# sago-2 (Piwi-like protein), Caenorhabditis elegans

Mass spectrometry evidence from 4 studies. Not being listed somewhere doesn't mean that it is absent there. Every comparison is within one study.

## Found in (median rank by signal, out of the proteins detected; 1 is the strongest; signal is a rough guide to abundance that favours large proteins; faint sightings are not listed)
• intestine; #340 of 2200 (1 study)
• young adult; #3200 of 5400 (1 study)

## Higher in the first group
• insoluble protein aggregates from Caenorhabditis elegans | day 6 vs day 0, wild type | 2.8x (n=3)
• whole adult C. elegans worms | day 5 vs day 1 of adulthood, wild type | 12x (n=4)